**Sus scrofa PSMB6 (Proteasome subunit beta)**

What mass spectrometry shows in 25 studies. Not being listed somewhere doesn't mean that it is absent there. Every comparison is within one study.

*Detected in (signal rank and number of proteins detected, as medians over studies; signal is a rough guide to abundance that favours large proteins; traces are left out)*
  fermented sausage (Sus scrofa with Lactococcus lactis)  rank 150 of 1900 (1 study)
  lung  rank 430 of 4600 (1 study)
  sperm  rank 280 of 1800 (1 study)
  skeletal muscle  rank 450 of 3000 (1 study)
  liver  rank 640 of 3700 (2 studies, 390 to 900)
  pituitary gland  rank 850 of 6400 (1 study)
  IPEC-J2 cells (Sus scrofa with Salmonella enterica)  rank 490 of 2100 (1 study)
  IPEC-J2 cells  rank 490 of 2000 (1 study)
  sperm  rank 490 of 1700 (1 study)
  pancreas  rank 1200 of 6500 (2 studies, 360 to 2000)
  left atrium  rank 1100 of 5200 (1 study)
  right atrium  rank 1100 of 5200 (1 study)
  left ventricle  rank 1100 of 5000 (1 study)
  kidney  rank 920 of 3300 (1 study)
  heart  rank 840 of 2400 (1 study)
  right ventricle  rank 1200 of 5000 (1 study)
  endometrium  rank 1300 of 5100 (1 study)
  heart left ventricle  rank 880 of 2400 (2 studies, 660 to 1100)
  pancreatic ductal organoids  rank 1600 of 8300 (1 study)
  airway leukocytes  rank 990 of 2400 (1 study)
  peripheral blood mononuclear cells  rank 1100 of 2800 (1 study)
  granulosa cells  rank 1500 of 4300 (1 study)
  lung  rank 1700 of 4200 (2 studies, 960 to 2400)
  lung lower lobe  rank 1500 of 3200 (1 study)
  lung upper lobe  rank 1500 of 2900 (1 study)
  cecum  rank 1700 of 3500 (1 study)
  stomach pylorus  rank 1700 of 3000 (1 study)
  cerebral cortex  rank 2100 of 4600 (1 study)
  caudate nucleus  rank 3100 of 5100 (1 study)